Title: Serum proteome of healthy children after depletion of abundant proteins (rows 1–305 of 1222)

Serum from healthy children was depleted of its twelve most abundant proteins, including albumin, immunoglobulins, transferrin, fibrinogen and haptoglobin, and then analysed by label-free mass spectrometry. These children, who were having routine blood tests before minor surgery or for non-inflammatory reasons, served as the reference group in a study comparing serum from children with hemophagocytic lymphohistiocytosis and with sepsis.

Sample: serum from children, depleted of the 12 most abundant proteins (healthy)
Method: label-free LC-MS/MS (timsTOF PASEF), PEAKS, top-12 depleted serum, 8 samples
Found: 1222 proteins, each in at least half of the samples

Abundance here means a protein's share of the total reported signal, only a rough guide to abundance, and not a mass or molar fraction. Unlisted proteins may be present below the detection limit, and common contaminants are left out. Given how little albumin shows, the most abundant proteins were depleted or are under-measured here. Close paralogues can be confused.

1. AHSG, Alpha-2-HS-glycoprotein [6.3%]
2. A1BG, Alpha-1B-glycoprotein [5.5%]
3. C3, Complement C3 [5.3%]
4. A2M, Alpha-2-macroglobulin [4.2%]
5. VTN, Vitronectin [3.6%]
6. HPX, Hemopexin [3.5%]
7. ITIH4, Inter-alpha-trypsin inhibitor heavy chain H4 [3.3%]
8. CFB, Complement factor B [3%]
9. F2, Prothrombin [3%]
10. CP, Ceruloplasmin [2.6%]
11. APOA1, Apolipoprotein A-I [2.5%]
12. GC, Vitamin D-binding protein [2.5%]
13. AMBP, Protein AMBP [2%]
14. ITIH2, Inter-alpha-trypsin inhibitor heavy chain H2 [1.7%]
15. HP, Haptoglobin [1.7%]
16. ALB, Albumin [1.6%]
17. HRG, Histidine-rich glycoprotein [1.6%]
18. AZGP1, Zinc-alpha-2-glycoprotein [1.4%]
19. APOH, Beta-2-glycoprotein 1 [1.3%]
20. SERPINC1, Antithrombin-III [1.2%]
21. ITIH1, Inter-alpha-trypsin inhibitor heavy chain H1 [1.1%]
22. KNG1, Kininogen-1 [1.1%]
23. SERPINA1, Alpha-1-antitrypsin [1%]
24. C1R, Complement C1r subcomponent [0.86%]
25. PGLYRP2, N-acetylmuramoyl-L-alanine amidase [0.85%]
26. C1S, Complement C1s subcomponent [0.63%]
27. APOB, Apolipoprotein B-100 [0.61%]
28. HBA1, Hemoglobin subunit alpha [0.54%]
29. PLG, Plasminogen [0.54%]
30. C9, Complement component C9 [0.5%]
31. TF, Serotransferrin [0.43%]
32. C6, Complement component C6 [0.42%]
33. LUM, Lumican [0.42%]
34. LRG1, Leucine-rich alpha-2-glycoprotein [0.4%]
35. APOA4, Apolipoprotein A-IV [0.4%]
36. SAA4, Serum amyloid A-4 protein [0.36%]
37. APOE, Apolipoprotein E [0.35%]
38. SERPINA3, Alpha-1-antichymotrypsin [0.34%]
39. CPN1, Carboxypeptidase N catalytic chain [0.34%]
40. SERPING1, Plasma protease C1 inhibitor [0.34%]
41. HBB, Hemoglobin subunit beta [0.34%]
42. COL1A1, Collagen alpha-1(I) chain [0.31%]
43. C8A, Complement component C8 alpha chain [0.3%]
44. KLKB1, Plasma kallikrein [0.29%]
45. RBP4, Retinol-binding protein 4 [0.29%]
46. COL6A1, Collagen alpha-1(VI) chain [0.28%]
47. IMPA1, Inositol monophosphatase 1 [0.28%]
48. CFI, Complement factor I [0.27%]
49. C4BPA, C4b-binding protein alpha chain [0.27%]
50. FAH, Fumarylacetoacetase [0.26%]
51. CKM, Creatine kinase M-type [0.25%]
52. AFM, Afamin [0.25%]
53. APCS, Serum amyloid P-component [0.25%]
54. CFH, Complement factor H [0.25%]
55. CPS1, Carbamoyl-phosphate synthase [ammonia], mitochondrial [0.25%]
56. APOD, Apolipoprotein D [0.25%]
57. COL6A3, Collagen alpha-3(VI) chain [0.25%]
58. MMP2, 72 kDa type IV collagenase [0.24%]
59. C1QC, Complement C1q subcomponent subunit C [0.24%]
60. CLU, Clusterin [0.24%]
61. NRP2, Neuropilin-2 [0.24%]
62. HSPA5, Endoplasmic reticulum chaperone BiP [0.24%]
63. MST1, Hepatocyte growth factor-like protein [0.23%]
64. GSN, Gelsolin [0.22%]
65. PROS1, Vitamin K-dependent protein S [0.22%]
66. CPN2, Carboxypeptidase N subunit 2 [0.21%]
67. C11orf54, Ester hydrolase C11orf54 [0.21%]
68. ORM1, Alpha-1-acid glycoprotein 1 [0.21%]
69. PTPRC, Receptor-type tyrosine-protein phosphatase C [0.19%]
70. F12, Coagulation factor XII [0.19%]
71. APOA2, Apolipoprotein A-II [0.19%]
72. AGT, Angiotensinogen [0.19%]
73. AGRN, Agrin [0.18%]
74. C2, Complement C2 [0.18%]
75. C7, Complement component C7 [0.18%]
76. VWF, von Willebrand factor [0.18%]
77. NIT2, Omega-amidase NIT2 [0.17%]
78. PON1, Serum paraoxonase/arylesterase 1 [0.17%]
79. SERPINF2, Alpha-2-antiplasmin [0.17%]
80. DDAH2, Putative hydrolase DDAH2 [0.16%]
81. FASN, Fatty acid synthase [0.16%]
82. PBLD, Phenazine biosynthesis-like domain-containing protein [0.16%]
83. C5, Complement C5 [0.16%]
84. PGM1, Phosphoglucomutase-1 [0.16%]
85. PSMA2, Proteasome subunit alpha type-2 [0.16%]
86. C1QB, Complement C1q subcomponent subunit B [0.15%]
87. C1RL, Complement C1r subcomponent-like protein [0.15%]
88. ORM2, Alpha-1-acid glycoprotein 2 [0.15%]
89. LGALS3BP, Galectin-3-binding protein [0.15%]
90. ENO1, Alpha-enolase [0.15%]
91. C4B, Complement C4-B [0.15%]
92. ATRN, Attractin [0.14%]
93. THBS1, Thrombospondin-1 [0.14%]
94. FCN3, Ficolin-3 [0.14%]
95. IGFALS, Insulin-like growth factor-binding protein complex acid labile subunit [0.14%]
96. TUBB, Tubulin beta chain [0.14%]
97. ASS1, Argininosuccinate synthase [0.14%]
98. MACROH2A1, Core histone macro-H2A.1 [0.14%]
99. LTA4H, Leukotriene A-4 hydrolase [0.13%]
100. SPARCL1, SPARC-like protein 1 [0.13%]
101. LPA, Apolipoprotein(a) [0.13%]
102. ITIH3, Inter-alpha-trypsin inhibitor heavy chain H3 [0.13%]
103. FGB, Fibrinogen beta chain [0.13%]
104. CAT, Catalase [0.13%]
105. NARS1, Asparagine--tRNA ligase, cytoplasmic [0.13%]
106. HGD, Homogentisate 1,2-dioxygenase [0.12%]
107. FCN2, Ficolin-2 [0.12%]
108. C8G, Complement component C8 gamma chain [0.12%]
109. HSPA4, Heat shock 70 kDa protein 4 [0.12%]
110. IGHG2, Immunoglobulin heavy constant gamma 2 [0.11%]
111. LAMB1, Laminin subunit beta-1 [0.11%]
112. FN1, Fibronectin [0.11%]
113. IGHM, Immunoglobulin heavy constant mu [0.11%]
114. CA1, Carbonic anhydrase 1 [0.11%]
115. SERPINF1, Pigment epithelium-derived factor [0.11%]
116. C8B, Complement component C8 beta chain [0.11%]
117. SERPINA4, Kallistatin [0.11%]
118. APOC3, Apolipoprotein C-III [0.11%]
119. SERPIND1, Heparin cofactor 2 [0.11%]
120. AOX1, Aldehyde oxidase [0.11%]
121. EIF3M, Eukaryotic translation initiation factor 3 subunit M [0.1%]
122. POSTN, Periostin [0.1%]
123. HDGF, Hepatoma-derived growth factor [0.1%]
124. LYVE1, Lymphatic vessel endothelial hyaluronic acid receptor 1 [0.098%]
125. ALDH6A1, Methylmalonate-semialdehyde/malonate-semialdehyde dehydrogenase [acylating], mitochondrial [0.097%]
126. F10, Coagulation factor X [0.096%]
127. HIBADH, 3-hydroxyisobutyrate dehydrogenase, mitochondrial [0.096%]
128. COMP, Cartilage oligomeric matrix protein [0.095%]
129. HK3, Hexokinase-3 [0.095%]
130. WARS1, Tryptophan--tRNA ligase, cytoplasmic [0.09%]
131. TNXB, Tenascin-X [0.088%]
132. GOT2, Aspartate aminotransferase, mitochondrial [0.088%]
133. CLEC3B, Tetranectin [0.087%]
134. CD163, Scavenger receptor cysteine-rich type 1 protein M130 [0.087%]
135. PRDX6, Peroxiredoxin-6 [0.087%]
136. SERPINA6, Corticosteroid-binding globulin [0.087%]
137. HSPE1, 10 kDa heat shock protein, mitochondrial [0.086%]
138. APOM, Apolipoprotein M [0.085%]
139. DNPEP, Aspartyl aminopeptidase [0.083%]
140. TTR, Transthyretinv98 [0.083%]
141. FLNA, Filamin-A [0.082%]
142. AMDHD1, Probable imidazolonepropionase [0.082%]
143. EEF2, Elongation factor 2 [0.081%]
144. B4GALT1, Beta-1,4-galactosyltransferase 1 [0.081%]
145. VCP, Transitional endoplasmic reticulum ATPase [0.081%]
146. SULT1A1, Sulfotransferase 1A1 [0.08%]
147. PPA1, Inorganic pyrophosphatase [0.079%]
148. CCT7, T-complex protein 1 subunit eta [0.078%]
149. PZP, Pregnancy zone protein [0.078%]
150. SELL, L-selectin [0.077%]
151. GAPDH, Glyceraldehyde-3-phosphate dehydrogenase [0.076%]
152. RRBP1, Ribosome-binding protein 1 [0.076%]
153. AKR7A2, Aflatoxin B1 aldehyde reductase member 2 [0.076%]
154. AFP, Alpha-fetoprotein [0.074%]
155. WDR1, WD repeat-containing protein 1 [0.074%]
156. CDH5, Cadherin-5 [0.074%]
157. SHBG, Sex hormone-binding globulin [0.073%]
158. PDCD6IP, Programmed cell death 6-interacting protein [0.073%]
159. VAT1, Synaptic vesicle membrane protein VAT-1 homolog [0.073%]
160. EEF1G, Elongation factor 1-gamma [0.073%]
161. BTD, Biotinidase [0.073%]
162. HGFAC, Hepatocyte growth factor activator serine protease [0.072%]
163. ALDH1A1, Aldehyde dehydrogenase 1A1 [0.072%]
164. GPLD1, Phosphatidylinositol-glycan-specific phospholipase D [0.072%]
165. FTCD, Formimidoyltransferase-cyclodeaminase [0.072%]
166. ACTN4, Alpha-actinin-4 [0.071%]
167. CD14, Monocyte differentiation antigen CD14 [0.07%]
168. CLIC1, Chloride intracellular channel protein 1 [0.07%]
169. IFI35, Interferon-induced 35 kDa protein [0.069%]
170. H2BC17, Histone H2B type 1-O [0.068%]
171. FH, Fumarate hydratase, mitochondrial [0.066%]
172. FCGBP, IgGFc-binding protein [0.066%]
173. HABP2, Factor VII-activating protease [0.064%]
174. OTC, Ornithine transcarbamylase, mitochondrial [0.063%]
175. LAMC1, Laminin subunit gamma-1 [0.062%]
176. APOL1, Apolipoprotein L1 [0.061%]
177. GALT, Galactose-1-phosphate uridylyltransferase [0.061%]
178. CD44, CD44 antigen [0.061%]
179. PI16, Peptidase inhibitor 16 [0.06%]
180. GPI, Glucose-6-phosphate isomerase [0.058%]
181. OLA1, Obg-like ATPase 1 [0.057%]
182. SERPINE1, Plasminogen activator inhibitor 1 [0.057%]
183. YWHAZ, 14-3-3 protein zeta/delta [0.056%]
184. CTSD, Cathepsin D [0.055%]
185. DMGDH, Dimethylglycine dehydrogenase, mitochondrial [0.054%]
186. ANK1, Ankyrin-1 [0.053%]
187. IGHA1, Immunoglobulin heavy constant alpha 1 [0.053%]
188. SUOX, Sulfite oxidase, mitochondrial [0.053%]
189. IGHV3-7, Immunoglobulin heavy variable 3-7 [0.053%]
190. ATF6, Cyclic AMP-dependent transcription factor ATF-6 alpha [0.052%]
191. PCK1, Phosphoenolpyruvate carboxykinase, cytosolic [GTP] [0.052%]
192. CFP, Properdin [0.051%]
193. FGG, Fibrinogen gamma chain [0.051%]
194. ALDH9A1, 4-trimethylaminobutyraldehyde dehydrogenase [0.05%]
195. FBP1, Fructose-1,6-bisphosphatase 1 [0.05%]
196. PSMA6, Proteasome subunit alpha type-6 [0.05%]
197. HMGB1, High mobility group protein B1 [0.049%]
198. ADH5, Alcohol dehydrogenase class-3 [0.049%]
199. PYGL, Glycogen phosphorylase, liver form [0.049%]
200. PHGDH, D-3-phosphoglycerate dehydrogenase [0.048%]
201. SOD3, Extracellular superoxide dismutase [Cu-Zn] [0.047%]
202. SERPINB1, Leukocyte elastase inhibitor [0.047%]
203. VCAM1, Vascular cell adhesion protein 1 [0.046%]
204. ADH1C, Alcohol dehydrogenase 1C [0.046%]
205. TNC, Tenascin [0.045%]
206. SELENBP1, Methanethiol oxidase [0.045%]
207. ALDH1L1, Cytosolic 10-formyltetrahydrofolate dehydrogenase [0.045%]
208. ICAM1, Intercellular adhesion molecule 1 [0.044%]
209. ACTR2, Actin-related protein 2 [0.044%]
210. ABAT, 4-aminobutyrate aminotransferase, mitochondrial [0.044%]
211. ACAA2, 3-ketoacyl-CoA thiolase, mitochondrial [0.044%]
212. CA2, Carbonic anhydrase 2 [0.044%]
213. ASL, Argininosuccinate lyase [0.044%]
214. IDH1, Isocitrate dehydrogenase [NADP] cytoplasmic [0.044%]
215. SAA1, Serum amyloid A-1 protein [0.043%]
216. PSMA7, Proteasome subunit alpha type-7 [0.043%]
217. LCAT, Phosphatidylcholine-sterol acyltransferase [0.043%]
218. IGFBP2, Insulin-like growth factor-binding protein 2 [0.043%]
219. IGKC, Immunoglobulin kappa constant [0.043%]
220. NID1, Nidogen-1 [0.042%]
221. PAICS, Bifunctional phosphoribosylaminoimidazole carboxylase/phosphoribosylaminoimidazole succinocarboxamide synthetase [0.042%]
222. VIM, Vimentin [0.042%]
223. TALDO1, Transaldolase [0.042%]
224. PSMA3, Proteasome subunit alpha type-3 [0.042%]
225. ECM1, Extracellular matrix protein 1 [0.042%]
226. SUCLG2, Succinate--CoA ligase [GDP-forming] subunit beta, mitochondrial [0.042%]
227. LRP1, Prolow-density lipoprotein receptor-related protein 1 [0.041%]
228. MIF, Macrophage migration inhibitory factor [0.041%]
229. PKM, Pyruvate kinase PKM [0.041%]
230. PSME1, Proteasome activator complex subunit 1 [0.04%]
231. CBR1, Carbonyl reductase [NADPH] 1 [0.04%]
232. CDH13, Cadherin-13 [0.039%]
233. CAND1, Cullin-associated NEDD8-dissociated protein 1 [0.039%]
234. HPR, Haptoglobin-related protein [0.039%]
235. HPRT1, Hypoxanthine-guanine phosphoribosyltransferase [0.039%]
236. ADAMTSL4, ADAMTS-like protein 4 [0.038%]
237. F9, Coagulation factor IX [0.038%]
238. CLUH, Clustered mitochondria protein homolog [0.038%]
239. ACO2, Aconitate hydratase, mitochondrial [0.038%]
240. ANKFY1, Rabankyrin-5 [0.038%]
241. ARF1, ADP-ribosylation factor 1 [0.037%]
242. HMGCL, Hydroxymethylglutaryl-CoA lyase, mitochondrial [0.037%]
243. SPTAN1, Spectrin alpha chain, non-erythrocytic 1 [0.037%]
244. ACTR3, Actin-related protein 3 [0.037%]
245. RAB5C, Ras-related protein Rab-5C [0.037%]
246. BHMT2, S-methylmethionine--homocysteine S-methyltransferase BHMT2 [0.036%]
247. ESD, S-formylglutathione hydrolase [0.035%]
248. NQO2, Ribosyldihydronicotinamide dehydrogenase [quinone] [0.035%]
249. GBP1, Guanylate-binding protein 1 [0.035%]
250. PGK1, Phosphoglycerate kinase 1 [0.035%]
251. IGFBP3, Insulin-like growth factor-binding protein 3 [0.035%]
252. VCL, Vinculin [0.035%]
253. NCAM1, Neural cell adhesion molecule 1 [0.034%]
254. HSP90AB1, Heat shock protein HSP 90-beta [0.034%]
255. FETUB, Fetuin-B [0.033%]
256. GATM, Glycine amidinotransferase, mitochondrial [0.033%]
257. C4A, Complement C4-A [0.032%]
258. VPS35, Vacuolar protein sorting-associated protein 35 [0.032%]
259. HSP90AA1, Heat shock protein HSP 90-alpha [0.032%]
260. RPLP0, Large ribosomal subunit protein uL10 [0.032%]
261. GCLC, Glutamate--cysteine ligase catalytic subunit [0.032%]
262. IDH2, Isocitrate dehydrogenase [NADP], mitochondrial [0.032%]
263. TFRC, Transferrin receptor protein 1 [0.031%]
264. ARPC4, Actin-related protein 2/3 complex subunit 4 [0.031%]
265. PCCB, Propionyl-CoA carboxylase beta chain, mitochondrial [0.031%]
266. IL1R2, Interleukin-1 receptor type 2 [0.031%]
267. SERPINA7, Thyroxine-binding globulin [0.031%]
268. ACSS2, Acetyl-coenzyme A synthetase, cytoplasmic [0.031%]
269. NAPRT, Nicotinate phosphoribosyltransferase [0.031%]
270. TIMP1, Metalloproteinase inhibitor 1 [0.031%]
271. ACAN, Aggrecan core protein [0.031%]
272. PCK2, Phosphoenolpyruvate carboxykinase [GTP], mitochondrial [0.031%]
273. EPHX2, Bifunctional epoxide hydrolase 2 [0.031%]
274. GSTM3, Glutathione S-transferase Mu 3 [0.03%]
275. CPB2, Carboxypeptidase B2 [0.03%]
276. MRC1, Macrophage mannose receptor 1 [0.03%]
277. CSF1, Macrophage colony-stimulating factor 1 [0.03%]
278. DPYD, Dihydropyrimidine dehydrogenase [NADP(+)] [0.03%]
279. LTF, Lactotransferrin [0.03%]
280. FGA, Fibrinogen alpha chain [0.029%]
281. PLA2G7, Platelet-activating factor acetylhydrolase [0.029%]
282. ATP5F1B, ATP synthase F(1) complex subunit beta, mitochondrial [0.029%]
283. NADK2, NAD kinase 2, mitochondrial [0.029%]
284. PNP, Purine nucleoside phosphorylase [0.029%]
285. LAP3, Cytosol aminopeptidase [0.029%]
286. PTPRG, Receptor-type tyrosine-protein phosphatase gamma [0.029%]
287. SRGN, Serglycin [0.028%]
288. CALR, Calreticulin [0.028%]
289. MBL2, Mannose-binding protein C [0.028%]
290. CA3, Carbonic anhydrase 3 [0.028%]
291. FABP5, Fatty acid-binding protein 5 [0.028%]
292. SVEP1, Sushi, von Willebrand factor type A, EGF and pentraxin domain-containing protein 1 [0.027%]
293. SERPINA5, Plasma serine protease inhibitor [0.027%]
294. PSMA4, Proteasome subunit alpha type-4 [0.026%]
295. ETFA, Electron transfer flavoprotein subunit alpha, mitochondrial [0.026%]
296. AARS1, Alanine--tRNA ligase, cytoplasmic [0.026%]
297. KYNU, Kynureninase [0.026%]
298. IL6, Interleukin-6 [0.026%]
299. GOT1, Aspartate aminotransferase, cytoplasmic [0.026%]
300. MASP1, Mannan-binding lectin serine protease 1 [0.026%]
301. CBS, Cystathionine beta-synthase [0.025%]
302. XPNPEP1, Xaa-Pro aminopeptidase 1 [0.025%]
303. VASN, Vasorin [0.025%]
304. PPBP, Platelet basic protein [0.025%]
305. CNDP2, Cytosolic non-specific dipeptidase [0.025%]

The most abundant proteins are liver-secreted plasma glycoproteins, complement components, protease inhibitors and apolipoproteins. Some depletion targets, such as albumin, alpha-2-macroglobulin, apolipoprotein A-I and haptoglobin, still appear because depletion is incomplete, so their ranks understate their true abundance in serum. The hemoglobin subunits most likely come from some red-cell lysis during sampling.